# Homo sapiens CDK1 Cyclin-dependent kinase 1 (entries 1 to 271 of 1086)

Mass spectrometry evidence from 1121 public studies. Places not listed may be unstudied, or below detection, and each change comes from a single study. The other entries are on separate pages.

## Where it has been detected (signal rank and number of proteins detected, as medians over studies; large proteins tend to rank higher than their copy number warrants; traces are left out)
  Huh7 cells (Homo sapiens with Dengue virus) — rank 48 of 1800 (1 study)
  Huh7 cells (Homo sapiens with Poliovirus) — rank 50 of 1800 (1 study)
  blastocyst — rank 100 of 5800 (1 study)
  BLM cells — rank 150 of 7700 (1 study)
  Huh7 cells (Homo sapiens with Zika virus) — rank 78 of 1800 (1 study)
  OECM-1 cells — rank 220 of 6700 (1 study)
  D283 Med cells — rank 290 of 9600 (1 study)
  PANC-1 and stellate cell co-culture — rank 140 of 2200 (1 study)
  T-REx-293 cells — rank 270 of 7100 (2 studies, 220 to 320)
  T-ALL cells — rank 290 of 7500 (1 study)
  osteosarcoma cells — rank 280 of 7100 (1 study)
  HEK293 Flp-In cells — rank 320 of 8400 (1 study)
  SK-MEL-147 cells — rank 320 of 8000 (1 study)
  ES-2 cells — rank 260 of 4800 (1 study)
  A2780 cells — rank 310 of 6100 (4 studies, 170 to 470)
  HEK293A cells — rank 260 of 4400 (1 study)
  HLE-B3 cells — rank 270 of 4600 (1 study)
  giant cell tumor of bone cells — rank 340 of 7000 (1 study)
  Flp-In 293 cells — rank 350 of 7700 (1 study)
  SNU-C5 cells (Homo sapiens with Escherichia coli) — rank 390 of 9100 (1 study)
  ovarian clear cell carcinoma cells — rank 320 of 6100 (1 study)
  HK-2 cells — rank 290 of 4600 (2 studies, 78 to 510)
  CD8+ CAR-T cells — rank 350 of 6400 (1 study)
  bladder cancer cell lines — rank 310 of 4900 (1 study)
  QBI-293 cells — rank 390 of 7000 (1 study)
  SNU-C5 cells — rank 420 of 8000 (1 study)
  NIH:OVCAR-3 cells — rank 340 of 4900 (1 study)
  IGROV1 cells — rank 340 of 5200 (1 study)
  KM12SM cells — rank 400 of 6700 (1 study)
  VL-17A cells — rank 390 of 6100 (1 study)
  RD cells (Homo sapiens with Enterovirus A71) — rank 260 of 2600 (1 study)
  ChiPS4 cells — rank 310 of 3900 (1 study)
  K562 cells — rank 400 of 5900 (23 studies, middle half 290 to 490)
  SCC61 cells — rank 300 of 3300 (1 study)
  LNCaP AI cells — rank 420 of 6700 (1 study)
  LUHMES cells — rank 360 of 4700 (2 studies, 280 to 440)
  SKOV3-IP1 cells — rank 420 of 6300 (1 study)
  neural stem cells — rank 500 of 8400 (2 studies, 330 to 670)
  EGI-1 cells — rank 420 of 5800 (1 study)
  UM-UC-3 cells — rank 370 of 4100 (2 studies, 150 to 580)
  Burkitt lymphoma tumor — rank 400 of 4900 (1 study)
  NCI-H23 cells — rank 430 of 5400 (2 studies, 380 to 480)
  LX-2 cells — rank 500 of 7300 (2 studies, 410 to 580)
  Panc-1 cells — rank 450 of 5900 (7 studies, 100 to 700)
  1321N1 cells — rank 610 of 11000 (1 study)
  T47D cells — rank 390 of 4300 (8 studies, middle half 250 to 580)
  LM2 cells — rank 510 of 7400 (1 study)
  prostate cancer cells — rank 500 of 7100 (3 studies, 490 to 570)
  ERα-CALUX cells — rank 410 of 4700 (1 study)
  cancer cell lines — rank 500 of 6900 (2 studies, 490 to 510)
  SK-N-BE(2)-C cells — rank 420 of 4700 (1 study)
  A549 cells (Homo sapiens with Influenza B virus) — rank 440 of 5300 (1 study)
  A673 cells — rank 470 of 5900 (2 studies, 430 to 510)
  SU-DIPGXIII cells — rank 310 of 2600 (1 study)
  HK-2 cells (Homo sapiens with Severe acute respiratory syndrome coronavirus 2) — rank 400 of 4300 (1 study)
  trophectoderm-like cells — rank 570 of 8600 (1 study)
  LM3 cells — rank 450 of 5300 (1 study)
  JeKo-1 cells — rank 460 of 5500 (1 study)
  MDA-MB-231-LM2 cells — rank 470 of 5600 (1 study)
  diffuse intrinsic pontine glioma cells — rank 320 of 2600 (1 study)
  293T cells (Homo sapiens with Severe acute respiratory syndrome coronavirus 2) — rank 550 of 7600 (1 study)
  Patu-T cells — rank 330 of 2800 (1 study)
  GP2d cells — rank 510 of 6200 (1 study)
  HEK293 cells — rank 470 of 5300 (54 studies, middle half 320 to 650)
  SK-N-BE(2) cells — rank 520 of 6600 (2 studies, 370 to 670)
  Jurkat cells — rank 500 of 5900 (18 studies, middle half 430 to 650)
  NCI-H1975 cells — rank 480 of 5500 (2 studies, 380 to 590)
  U2OS cells — rank 450 of 4800 (20 studies, middle half 350 to 700)
  T24 cells — rank 430 of 4400 (4 studies, 220 to 840)
  H1792 cells — rank 360 of 2900 (1 study)
  143B cells — rank 440 of 4500 (1 study)
  NT2 cells — rank 520 of 6100 (2 studies, 320 to 710)
  H441 cells — rank 590 of 7700 (2 studies, 530 to 650)
  Panc 10.05 cells — rank 500 of 5500 (1 study)
  C-28/I2 cells — rank 420 of 3800 (1 study)
  WaGa cells (Homo sapiens with Merkel cell polyomavirus) — rank 440 of 4200 (1 study)
  293T cells — rank 500 of 5400 (2 studies, 440 to 550)
  HMEC-1 cells — rank 390 of 3300 (1 study)
  EA.hy926 cells — rank 600 of 7900 (2 studies, 570 to 640)
  NB1 cells — rank 630 of 8300 (2 studies, 460 to 790)
  RERF-LC-KJ cells — rank 390 of 3300 (1 study)
  neuroblastoma cells — rank 360 of 2700 (2 studies, 340 to 370)
  H1299 cells — rank 590 of 7300 (3 studies, 250 to 890)
  OVCAR-3 cells — rank 590 of 7300 (3 studies, 480 to 1400)
  MDA-MB-231 cells — rank 450 of 4100 (40 studies, middle half 380 to 700)
  HAP1 cells — rank 580 of 7100 (11 studies, middle half 510 to 660)
  JSQ-3 cells — rank 400 of 3300 (1 study)
  Caco-2 cells (Homo sapiens with Severe acute respiratory syndrome coronavirus 2) — rank 500 of 5100 (4 studies, 390 to 780)
  Expi293F cells — rank 410 of 3400 (1 study)
  induced pluripotent stem cells — rank 580 of 7000 (20 studies, middle half 470 to 770)
  C1R cells — rank 330 of 2200 (1 study)
  CHP-212 cells — rank 310 of 1900 (1 study)
  colon cancer cells — rank 550 of 6100 (1 study)
  NCI-H1568 cells — rank 600 of 7200 (1 study)
  WPMY-1 cells — rank 390 of 3100 (1 study)
  PC-3 cells — rank 540 of 5800 (10 studies, middle half 330 to 760)
  22Rv1 cells — rank 510 of 5100 (9 studies, middle half 260 to 870)
  H9 embryonic stem cells — rank 480 of 4600 (1 study)
  embryonic stem cells — rank 600 of 7100 (6 studies, 400 to 1300)
  CD4+ CAR-T cells — rank 520 of 5100 (1 study)
  HEK293T cells — rank 530 of 5200 (47 studies, middle half 410 to 700)
  LPS141 cells — rank 600 of 6600 (1 study)
  OVSAHO cells — rank 520 of 5000 (1 study)
  Kasumi-1 cells — rank 500 of 4500 (3 studies, 300 to 510)
  HCC1937 cells — rank 470 of 4100 (1 study)
  hematopoietic stem cells — rank 440 of 3500 (1 study)
  LNCaP cells — rank 470 of 4000 (7 studies, 330 to 950)
  MDA-MB-468 cells — rank 560 of 5600 (5 studies, 480 to 800)
  lymphoma cell lines — rank 720 of 9100 (1 study)
  MelJuSo cells — rank 530 of 5000 (2 studies, 350 to 720)
  MAST109 cells — rank 700 of 8700 (1 study)
  Caco-2 cells — rank 510 of 4500 (7 studies, 310 to 1100)
  NBL-S cells — rank 470 of 3900 (1 study)
  RS4;11 cells — rank 580 of 5800 (1 study)
  AC16 cells (Homo sapiens with Severe acute respiratory syndrome coronavirus 2) — rank 500 of 4400 (1 study)
  SW1990 cells — rank 640 of 7000 (1 study)
  A431 cells — rank 600 of 6200 (4 studies, 380 to 2300)
  NLF cells — rank 450 of 3600 (1 study)
  HUVEC-CS cells — rank 590 of 5900 (1 study)
  A549 cells (Homo sapiens with Simian adenovirus Y25 with Severe acute respiratory syndrome coronavirus 2) — rank 610 of 6400 (1 study)
  Huh7 cells (Homo sapiens with Severe acute respiratory syndrome coronavirus 2) — rank 590 of 5900 (2 studies, 450 to 720)
  COR-L24 cells — rank 710 of 8500 (1 study)
  NT2-D1 cells — rank 530 of 4800 (1 study)
  HPAC cells — rank 500 of 4300 (2 studies, 390 to 610)
  OVCAR-8 cells — rank 600 of 6000 (3 studies, 46 to 1000)
  HCT116 cells — rank 570 of 5300 (33 studies, middle half 450 to 700)
  Huh7 cells — rank 630 of 6500 (14 studies, middle half 450 to 780)
  A549 cells — rank 620 of 6200 (30 studies, middle half 510 to 1000)
  JJN-3 cells — rank 720 of 8400 (1 study)
  DU145 cells — rank 620 of 6200 (2 studies, 510 to 730)
  RKO cells — rank 570 of 5200 (9 studies, middle half 480 to 740)
  SKM-1 cells — rank 610 of 6000 (1 study)
  SNU-387 cells — rank 630 of 6300 (2 studies, 160 to 1100)
  MDA-MB-415 cells — rank 500 of 4000 (1 study)
  SNU-423 cells — rank 640 of 6600 (1 study)
  SH-SY5Y cells — rank 670 of 7100 (15 studies, middle half 520 to 810)
  BeWo b30 cells — rank 510 of 4000 (1 study)
  A375R cells — rank 600 of 5600 (1 study)
  HBEC3-KT cells — rank 550 of 4600 (1 study)
  ventricular zone — rank 410 of 2600 (1 study)
  KM12L4a cells — rank 600 of 5600 (1 study)
  cultured cancer cells — rank 740 of 8300 (1 study)
  brainstem organoids — rank 440 of 3000 (1 study)
  ML-2 cells — rank 620 of 5800 (1 study)
  SW620 cells — rank 570 of 5000 (6 studies, 310 to 1000)
  A1847 cells — rank 540 of 4400 (1 study)
  oral squamous cell carcinoma — rank 550 of 4600 (1 study)
  92-1 cells — rank 440 of 2900 (1 study)
  AC16 cells — rank 660 of 6500 (2 studies, 300 to 1000)
  Huh7 cells (Homo sapiens with MERS coronavirus) — rank 680 of 6900 (1 study)
  iPSC-derived podocytes — rank 480 of 3400 (1 study)
  lentoid bodies — rank 780 of 8700 (1 study)
  MD55A3 cells — rank 730 of 7700 (1 study)
  tumor pericytes — rank 620 of 5600 (1 study)
  CaOV3 cells — rank 590 of 5000 (1 study)
  LS180 cells — rank 880 of 11000 (1 study)
  NALM-6 cells — rank 760 of 8100 (1 study)
  KM12C cells — rank 690 of 6800 (1 study)
  pluripotent stem cells — rank 640 of 5600 (1 study)
  SK-OV-3 cells — rank 590 of 4800 (3 studies, 460 to 700)
  SUIT-2 cells — rank 430 of 2500 (1 study)
  RD cells — rank 750 of 7700 (2 studies, 670 to 840)
  HL-60 cells — rank 580 of 4600 (6 studies, 260 to 1900)
  iPSC-derived cardiomyocyte differentiation culture — rank 570 of 4400 (1 study)
  A375 cells — rank 660 of 5800 (15 studies, middle half 570 to 690)
  U251 cells — rank 640 of 5400 (3 studies, 410 to 690)
  OPM-2 cells — rank 790 of 8100 (1 study)
  A549 cells (Homo sapiens with Influenza A virus) — rank 740 of 7100 (4 studies, 530 to 2900)
  KG-1 cells — rank 680 of 6000 (1 study)
  neural progenitor cells — rank 670 of 5700 (5 studies, 450 to 1400)
  SK-MEL-239 cells — rank 600 of 4700 (1 study)
  SK-MEL-2 cells — rank 710 of 6600 (1 study)
  Capan-2 cells — rank 530 of 3700 (2 studies, 260 to 810)
  ABC-1 cells — rank 510 of 3300 (1 study)
  PC-3 and PC-3M cells — rank 460 of 2600 (1 study)
  iPSC-derived cardiac cells — rank 740 of 6800 (1 study)
  SK-N-BE(2) cells (Homo sapiens with Human alphaherpesvirus 3) — rank 670 of 5600 (1 study)
  Ramos cells — rank 600 of 4500 (5 studies, 250 to 670)
  SQ20B cells — rank 510 of 3200 (1 study)
  HFE cells — rank 370 of 1700 (1 study)
  HD-MB03 cells — rank 600 of 4300 (2 studies, 530 to 660)
  BT-549 cells — rank 690 of 5900 (4 studies, 280 to 900)
  U1 cells (Homo sapiens with Human immunodeficiency virus 1) — rank 730 of 6400 (1 study)
  SUM159PT cells — rank 680 of 5600 (6 studies, 410 to 1500)
  Mast97 cells — rank 850 of 8700 (1 study)
  MEL202 R625G-DEG cells — rank 820 of 7900 (1 study)
  PeTa cells — rank 560 of 3700 (1 study)
  low-grade serous ovarian cancer cells — rank 540 of 3400 (1 study)
  KBM-7 cells — rank 800 of 7500 (1 study)
  VCaP cells — rank 740 of 6300 (2 studies, 310 to 1200)
  OCI-AML5 cells — rank 720 of 5900 (1 study)
  BT-20 cells — rank 730 of 6000 (2 studies, 440 to 1000)
  HCCLM3 cells — rank 720 of 5800 (1 study)
  PNT1A cells — rank 690 of 5300 (1 study)
  MIA PaCa-2 cells — rank 690 of 5200 (11 studies, middle half 600 to 830)
  imBMEP-A cells — rank 570 of 3500 (1 study)
  BT-474 cells — rank 740 of 5800 (4 studies, 500 to 1600)
  TT cells — rank 870 of 8100 (1 study)
  OV81.2 cells — rank 820 of 7200 (1 study)
  iPSC-derived neural stem cells (Homo sapiens with Zika virus) — rank 380 of 1500 (1 study)
  RPTEC/TERT1 cells — rank 560 of 3300 (2 studies, 500 to 620)
  iPSC-derived astrocytes (Homo sapiens with JC polyomavirus) — rank 840 of 7600 (1 study)
  cultured breast cell line — rank 810 of 6900 (1 study)
  DKFZ-BT66 cells — rank 740 of 5700 (1 study)
  OE33 cells — rank 660 of 4600 (2 studies, 310 to 1000)
  glioma stem cells — rank 820 of 7000 (3 studies, 710 to 850)
  Flp-In T-REx 293 cells — rank 900 of 8300 (1 study)
  HT-29 cells — rank 830 of 7100 (6 studies, 390 to 1200)
  THP-1 cells (Homo sapiens with Semliki Forest virus) — rank 690 of 4900 (1 study)
  hESC-derived organoids — rank 840 of 7200 (1 study)
  KG-1a cells — rank 760 of 6000 (1 study)
  activated CD4+ T cells — rank 580 of 3400 (1 study)
  HT-1080 cells — rank 700 of 5000 (5 studies, 620 to 1100)
  MM.1S cells — rank 740 of 5600 (8 studies, middle half 680 to 980)
  MV4-11 cells — rank 790 of 6300 (6 studies, 240 to 1200)
  PLB-985 cells — rank 770 of 5900 (1 study)
  PL-21 cells — rank 760 of 5700 (1 study)
  iPS cells — rank 620 of 3800 (4 studies, 590 to 730)
  HMC3 cells — rank 900 of 8100 (2 studies, 700 to 1100)
  naive pluripotent stem cells — rank 660 of 4300 (1 study)
  Ewing sarcoma xenograft tumors (Homo sapiens with Mus musculus) — rank 750 of 5600 (1 study)
  HFE145 cells — rank 490 of 2400 (1 study)
  A431/CCKBR cells — rank 600 of 3500 (1 study)
  GSC456 glioblastoma stem cells — rank 850 of 7000 (1 study)
  SiHa cells (Homo sapiens with Human papillomavirus type 16) — rank 640 of 3900 (1 study)
  brain organoids (Homo sapiens with Oropouche virus) — rank 740 of 5200 (1 study)
  MOLM-13 cells — rank 710 of 4800 (4 studies, 320 to 1200)
  Hep3B2.1-7 cells — rank 830 of 6600 (1 study)
  NCI-H1650 cells — rank 600 of 3300 (1 study)
  HPNE cells — rank 730 of 4900 (1 study)
  MNT-1 cells — rank 790 of 5800 (2 studies, 350 to 1200)
  RPMI-8226 cells — rank 740 of 4900 (3 studies, 670 to 1000)
  OCI-Ly1 cells — rank 940 of 7900 (1 study)
  2-cell embryo — rank 840 of 6100 (1 study)
  SW480 and SW620 cells — rank 650 of 3700 (1 study)
  EOL-1 cells — rank 820 of 5900 (1 study)
  A549-hACE2 cells (Homo sapiens with Severe acute respiratory syndrome coronavirus 2) — rank 880 of 6700 (1 study)
  PL45 cells — rank 540 of 2500 (1 study)
  IMR-90 cells — rank 930 of 7500 (1 study)
  N/TERT keratinocytes — rank 740 of 4700 (1 study)
  ACH-3P cells — rank 550 of 2600 (1 study)
  vertebra bone marrow — rank 800 of 5400 (1 study)
  Calu-3 cells (Homo sapiens with Severe acute respiratory syndrome coronavirus 2) — rank 930 of 7400 (4 studies, 590 to 1200)
  KURAMOCHI cells — rank 770 of 5100 (1 study)
  SCC13 cells — rank 720 of 4400 (1 study)
  Ishikawa cells — rank 800 of 5400 (2 studies, 490 to 1100)
  myoblasts — rank 490 of 2000 (1 study)
  A549 cells (Homo sapiens with Severe acute respiratory syndrome coronavirus 2) — rank 700 of 4100 (4 studies, 380 to 1100)
  LN-229 cells — rank 590 of 2900 (1 study)
  BxPC-3 cells — rank 640 of 3300 (3 studies, 500 to 640)
  OMM2.5 cells — rank 640 of 3400 (1 study)
  A549-hACE2 cells — rank 910 of 6700 (1 study)
  MDA-MB-436 cells — rank 450 of 1600 (1 study)
  hTERT RPE-1 cells — rank 940 of 7100 (3 studies, 790 to 2000)
  MOLT-4 cells — rank 840 of 5600 (2 studies, 790 to 880)
  PEO1 cells — rank 900 of 6300 (1 study)
  Mono-Mac-6 cells — rank 880 of 6000 (1 study)
  H1688 cells — rank 530 of 2200 (1 study)
  transplanted colon organoids — rank 780 of 4700 (1 study)
  THP-1 cells — rank 780 of 4600 (18 studies, middle half 550 to 940)
  786-O cells — rank 500 of 1900 (2 studies, 430 to 580)
  BE(2)-C cells — rank 850 of 5400 (2 studies, 620 to 1100)
  DLD-1 cells — rank 720 of 3800 (9 studies, middle half 660 to 980)
  pancreatic stellate cells — rank 760 of 4200 (1 study)
  LS1034 cells — rank 1000 of 7900 (1 study)
  MRC-5 cells — rank 700 of 3500 (1 study)
  SF188 cells — rank 620 of 2800 (1 study)
  HEL92.1.7 cells — rank 900 of 5800 (1 study)
  neuroepithelial stem cells — rank 670 of 3200 (1 study)
  NB4 cells — rank 830 of 4900 (2 studies, 690 to 960)
  Merkel cell carcinoma xenograft tumor (Homo sapiens with Mus musculus) — rank 1200 of 11000 (1 study)